# Note:Similar to SEC61 Protein transport protein SEC61 subunit alpha (Yarrowia lipolytica (strain CLIB 122 / E 150)) (SEC61), Yarrowia lipolytica

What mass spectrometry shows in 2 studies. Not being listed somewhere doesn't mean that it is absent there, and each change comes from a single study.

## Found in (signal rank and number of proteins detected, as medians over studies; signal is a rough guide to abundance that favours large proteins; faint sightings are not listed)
• cultured cells	no. 950 of 4300 (2 studies, 500 to 1400)

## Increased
• Yarrowia lipolytica W29 cells in a time-course culture | 29 h vs 8 h | 1.3x (n=2)
• Yarrowia lipolytica W29 cells in a time-course culture | 50 h vs 8 h | 1.8x (n=3)